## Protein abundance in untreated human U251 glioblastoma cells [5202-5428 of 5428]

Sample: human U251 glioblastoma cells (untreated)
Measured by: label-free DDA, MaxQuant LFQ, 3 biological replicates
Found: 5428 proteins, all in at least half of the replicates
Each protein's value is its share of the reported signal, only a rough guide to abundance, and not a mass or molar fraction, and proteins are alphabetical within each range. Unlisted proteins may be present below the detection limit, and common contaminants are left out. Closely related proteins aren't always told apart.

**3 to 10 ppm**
ACVR1 (Activin receptor type-1)
ALKBH4 (Alpha-ketoglutarate-dependent dioxygenase alkB homolog 4)
ASB9 (Ankyrin repeat and SOCS box protein 9)
BCL2L12 (Bcl-2-like protein 12)
BIRC5 (Baculoviral IAP repeat-containing protein 5)
C2orf69 (Mitochondrial protein C2orf69)
CERS6 (Ceramide synthase 6)
CIZ1 (Cip1-interacting zinc finger protein)
CORO2B (Coronin-2B)
DDA1 (DET1- and DDB1-associated protein 1)
DDX49 (Probable ATP-dependent RNA helicase DDX49)
DYNC2I2 (Cytoplasmic dynein 2 intermediate chain 2)
ECSIT (Evolutionarily conserved signaling intermediate in Toll pathway, mitochondrial)
EIF4ENIF1 (Eukaryotic translation initiation factor 4E transporter)
ETS1 (Protein C-ets-1)
FBXL15 (F-box/LRR-repeat protein 15)
FSD1 (Fibronectin type III and SPRY domain-containing protein 1)
GALNT17 (Polypeptide N-acetylgalactosaminyltransferase 17)
GPS2 (G protein pathway suppressor 2)
GTF2H2C/GTF2H2 (General transcription factor IIH subunit 2-like protein)
INIP (SOSS complex subunit C)
KDELR3 (ER lumen protein-retaining receptor 3)
MFSD6 (Major facilitator superfamily domain-containing protein 6)
MGAT4B (Alpha-1,3-mannosyl-glycoprotein 4-beta-N-acetylglucosaminyltransferase B)
MTX3 (Metaxin-3)
NHSL3 (NHS-like protein 3)
PCIF1 (mRNA (2'-O-methyladenosine-N(6)-)-methyltransferase)
PRXL2C (Peroxiredoxin-like 2C)
PXMP2 (Peroxisomal membrane protein 2)
RBPMS (RNA-binding protein with multiple splicing)
RMND5A (E3 ubiquitin-protein transferase RMND5A)
RRN3/RRN3P2 (RNA polymerase I-specific transcription initiation factor RRN3)
SAMD9L (Sterile alpha motif domain-containing protein 9-like)
SCO2 (Protein SCO2 homolog, mitochondrial)
SELENON (Selenoprotein N)
SLC6A8 (Sodium- and chloride-dependent creatine transporter 1)
SMDT1 (Essential MCU regulator, mitochondrial)
SYDE1 (Rho GTPase-activating protein SYDE1)
TAF9B (Transcription initiation factor TFIID subunit 9B)
TAOK3 (Serine/threonine-protein kinase TAO3)
TBC1D2B (TBC1 domain family member 2B)
TP53BP2 (Apoptosis-stimulating of p53 protein 2)
TTL (Tubulin--tyrosine ligase)
USP3 (Ubiquitin carboxyl-terminal hydrolase 3)
WDFY2 (WD repeat and FYVE domain-containing protein 2)

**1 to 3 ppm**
ABCC4 (ATP-binding cassette sub-family C member 4)
ABHD17B (Alpha/beta hydrolase domain-containing protein 17B)
AMDHD2 (N-acetylglucosamine-6-phosphate deacetylase)
AP3M2 (AP-3 complex subunit mu-2)
AP4B1 (AP-4 complex subunit beta-1)
APH1A (Gamma-secretase subunit APH-1A)
ARHGEF11 (Rho guanine nucleotide exchange factor 11)
ARID5B (AT-rich interactive domain-containing protein 5B)
ATF7IP (Activating transcription factor 7-interacting protein 1)
BACE2 (Beta-secretase 2)
BLTP3B (Bridge-like lipid transfer protein family member 3B)
C19orf47 (Uncharacterized protein C19orf47)
C7orf25 (UPF0415 protein C7orf25)
CASTOR2 (Cytosolic arginine sensor for mTORC1 subunit 2)
CCNA2 (Cyclin-A2)
CDCA5 (Sororin)
CENPP (Centromere protein P)
CEP192 (Centrosomal protein of 192 kDa)
CEP85 (Centrosomal protein of 85 kDa)
CHCHD6 (MICOS complex subunit MIC25)
CINP (Cyclin-dependent kinase 2-interacting protein)
CLSPN (Claspin)
CNEP1R1 (Nuclear envelope phosphatase-regulatory subunit 1)
COL7A1 (Collagen alpha-1(VII) chain)
COLGALT2 (Procollagen galactosyltransferase 2)
COQ10B (Coenzyme Q-binding protein COQ10 homolog B, mitochondrial)
COQ5 (2-methoxy-6-polyprenyl-1,4-benzoquinol methylase, mitochondrial)
CSNK1G1 (Casein kinase I isoform gamma-1)
CSNK1G2 (Casein kinase I isoform gamma-2)
CSNK1G3 (Casein kinase I isoform gamma-3)
CTU1 (Cytoplasmic tRNA 2-thiolation protein 1)
CUL7 (Cullin-7)
CWC25 (Pre-mRNA-splicing factor CWC25 homolog)
CYP2U1 (Cytochrome P450 2U1)
DAXX (Death domain-associated protein 6)
DDB2 (DNA damage-binding protein 2)
DENND6A (Protein DENND6A)
DHRSX (Polyprenol dehydrogenase)
DHX37 (Probable ATP-dependent RNA helicase DHX37)
DHX40 (Probable ATP-dependent RNA helicase DHX40)
DKK3 (Dickkopf-related protein 3)
DNAJC16 (DnaJ homolog subfamily C member 16)
DSCC1 (Sister chromatid cohesion protein DCC1)
ENDOG (Endonuclease G, mitochondrial)
EOGT (EGF domain-specific O-linked N-acetylglucosamine transferase)
EPB41L5 (Band 4.1-like protein 5)
EPG5 (Ectopic P granules protein 5 homolog)
ERBB2 (Receptor tyrosine-protein kinase erbB-2)
ERCC3 (General transcription and DNA repair factor IIH helicase/translocase subunit XPB)
ERCC4 (DNA repair endonuclease XPF)
FBXL8 (F-box/LRR-repeat protein 8)
FBXO4 (F-box only protein 4)
FEM1B (Protein fem-1 homolog B)
FER (Tyrosine-protein kinase Fer)
FKBP11 (Peptidyl-prolyl cis-trans isomerase FKBP11)
FKBP7 (Peptidyl-prolyl cis-trans isomerase FKBP7)
FLI1 (Friend leukemia integration 1 transcription factor)
FRMD4A (FERM domain-containing protein 4A)
GALNT5 (Polypeptide N-acetylgalactosaminyltransferase 5)
GEM (GTP-binding protein GEM)
GLDN (Gliomedin)
GPALPP1 (GPALPP motifs-containing protein 1)
GPATCH11 (G patch domain-containing protein 11)
GSKIP (GSK3B-interacting protein)
HEMK2 (Methyltransferase HEMK2)
HLCS (Biotin--protein ligase)
HUS1 (Checkpoint protein HUS1)
IFIH1 (Interferon-induced helicase C domain-containing protein 1)
IL6ST (Interleukin-6 receptor subunit beta)
INTS2 (Integrator complex subunit 2)
IP6K1 (Inositol hexakisphosphate kinase 1)
KHDC4 (KH homology domain-containing protein 4)
KLHDC10 (Kelch domain-containing protein 10)
KLHL22 (Kelch-like protein 22)
KYNU (Kynureninase)
LRCH4 (Leucine-rich repeat and calponin homology domain-containing protein 4)
LRRC58 (Leucine-rich repeat-containing protein 58)
LYRM4 (LYR motif-containing protein 4)
LZTR1 (Leucine-zipper-like transcriptional regulator 1)
MAFG/MAFK (Transcription factor MafG)
MAP4K2 (Mitogen-activated protein kinase kinase kinase kinase 2)
MARK3 (MAP/microtubule affinity-regulating kinase 3)
MCUB (Calcium uniporter regulatory subunit MCUb, mitochondrial)
MED10 (Mediator of RNA polymerase II transcription subunit 10)
MED6 (Mediator of RNA polymerase II transcription subunit 6)
Mgu (Uroporphyrinogen-III synthase)
MKRN1 (E3 ubiquitin-protein ligase makorin-1)
MRPS21 (Small ribosomal subunit protein bS21m)
NDUFAF5 (Arginine-hydroxylase NDUFAF5, mitochondrial)
NEK4 (Serine/threonine-protein kinase Nek4)
NLRX1 (NLR family member X1)
NME6 (Nucleoside diphosphate kinase 6)
NOL8 (Nucleolar protein 8)
NUDT16L1 (Tudor-interacting repair regulator protein)
NUP42 (Nucleoporin NUP42)
OGFRL1 (Opioid growth factor receptor-like protein 1)
OSBPL1A (Oxysterol-binding protein-related protein 1)
OSGEPL1 (tRNA N6-adenosine threonylcarbamoyltransferase, mitochondrial)
PCCA (Propionyl-CoA carboxylase alpha chain, mitochondrial)
PGGT1B (Geranylgeranyl transferase type-1 subunit beta)
PIGO (GPI ethanolamine phosphate transferase 3, catalytic subunit)
PIK3CD (Phosphatidylinositol 4,5-bisphosphate 3-kinase catalytic subunit delta isoform)
PIKFYVE (1-phosphatidylinositol 3-phosphate 5-kinase)
POGLUT2 (Protein O-glucosyltransferase 2)
POLR3A (DNA-directed RNA polymerase III subunit RPC1)
POSTN (Periostin)
PPP1R37 (Protein phosphatase 1 regulatory subunit 37)
PRKAB2 (5'-AMP-activated protein kinase subunit beta-2)
PRRX1 (Paired mesoderm homeobox protein 1)
PRSS35 (Inactive serine protease 35)
PTPRS (Receptor-type tyrosine-protein phosphatase S)
QRSL1 (Glutamyl-tRNA(Gln) amidotransferase subunit A, mitochondrial)
RABGAP1L (Rab GTPase-activating protein 1-like)
RAD51C (DNA repair protein RAD51 homolog 3)
RANGRF (Ran guanine nucleotide release factor)
RBM47 (RNA-binding protein 47)
RBMX2 (RNA-binding motif protein, X-linked 2)
RBSN (Rabenosyn-5)
RFX3 (Transcription factor RFX3)
RNF31 (E3 ubiquitin-protein ligase RNF31)
RPP25L (Ribonuclease P protein subunit p25-like protein)
RPP38 (Ribonuclease P protein subunit p38)
RRP36 (Ribosomal RNA processing protein 36 homolog)
SBF1 (Myotubularin-related protein 5)
SBNO1 (Protein strawberry notch homolog 1)
SCAF1 (Splicing factor, arginine/serine-rich 19)
SDHAF2 (Succinate dehydrogenase assembly factor 2, mitochondrial)
SIK3 (Serine/threonine-protein kinase SIK3)
SIKE1 (Suppressor of IKBKE 1)
SIN3B (Paired amphipathic helix protein Sin3b)
SIRT1 (NAD-dependent protein deacetylase sirtuin-1)
SLC11A2 (Natural resistance-associated macrophage protein 2)
SLC15A4 (Solute carrier family 15 member 4)
SLC23A2 (Solute carrier family 23 member 2)
SLC25A10 (Mitochondrial dicarboxylate carrier)
SLC25A19 (Mitochondrial thiamine pyrophosphate carrier)
SLC31A1 (High affinity copper uptake protein 1)
SMARCAD1 (SWI/SNF-related matrix-associated actin-dependent regulator of chromatin subfamily A containing DEAD/H box 1)
SMCR8 (Guanine nucleotide exchange protein SMCR8)
SPECC1L (Cytospin-A)
ST7 (Suppressor of tumorigenicity 7 protein)
STARD13 (StAR-related lipid transfer protein 13)
STARD3 (StAR-related lipid transfer protein 3)
STON1 (Stonin-1)
SYNC (Syncoilin)
TAB3 (TGF-beta-activated kinase 1 and MAP3K7-binding protein 3)
TANC2 (Protein TANC2)
TCAF2 (TRPM8 channel-associated factor 2)
TFAP2C (Transcription factor AP-2 gamma)
TGFBR1 (TGF-beta receptor type-1)
TGFBRAP1 (Transforming growth factor-beta receptor-associated protein 1)
THAP11 (THAP domain-containing protein 11)
TMEM115 (Transmembrane protein 115)
TMEM161B (Transmembrane protein 161B)
TMEM223 (Transmembrane protein 223)
TMEM259 (Membralin)
TMEM50A (Transmembrane protein 50A)
TNFRSF10B (Tumor necrosis factor receptor superfamily member 10B)
TPST1 (Protein-tyrosine sulfotransferase 1)
TRAF3IP1 (TRAF3-interacting protein 1)
TRAPPC6B (Trafficking protein particle complex subunit 6B)
TSPAN9 (Tetraspanin-9)
TTC21B (Tetratricopeptide repeat protein 21B)
TTPAL (Alpha-tocopherol transfer protein-like)
TXNIP (Thioredoxin-interacting protein)
UBAC2 (Ubiquitin-associated domain-containing protein 2)
UBTD1 (Ubiquitin domain-containing protein 1)
WASHC2C (WASH complex subunit 2C)
WDR45 (WD repeat domain phosphoinositide-interacting protein 4)
XPO6 (Exportin-6)
YEATS2 (YEATS domain-containing protein 2)
YPEL5 (Protein yippee-like 5)
ZDHHC20 (Palmitoyltransferase ZDHHC20)
ZFAND2B (AN1-type zinc finger protein 2B)
ZFYVE19 (Abscission/NoCut checkpoint regulator)
ZNF292 (Zinc finger protein 292)
ZNF451 (E3 SUMO-protein ligase ZNF451)
ZNF512B (Zinc finger protein 512B)
ZNF609 (Zinc finger protein 609)
ZNF687 (Zinc finger protein 687)
ZNHIT6 (Box C/D snoRNA protein 1)

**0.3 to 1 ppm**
AK5 (Adenylate kinase isoenzyme 5)